Rattus norvegicus Usp33 (Ubiquitin carboxyl-terminal hydrolase)

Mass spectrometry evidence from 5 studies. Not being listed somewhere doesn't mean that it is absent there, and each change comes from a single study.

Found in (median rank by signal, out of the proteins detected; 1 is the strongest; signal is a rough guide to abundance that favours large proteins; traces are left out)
hippocampus [rank 5700 of 8900 (2 studies, 5000 to 6400)]
INS-1E cells [rank 6800 of 10000 (1 study)]

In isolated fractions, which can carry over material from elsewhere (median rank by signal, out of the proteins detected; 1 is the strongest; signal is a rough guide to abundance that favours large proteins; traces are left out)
liver, microsomes [rank 1500 of 5400 (1 study)]

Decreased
3 days of differentiation vs undifferentiated myoblasts, in membrane-enriched fraction of rat L6 myoblast cell line differentiated into myotubes: 1.6x (n=3)
7-day myotubes vs undifferentiated myoblasts, in membrane-enriched fraction of rat L6 myoblast cell line differentiated into myotubes: 2.1x (n=3)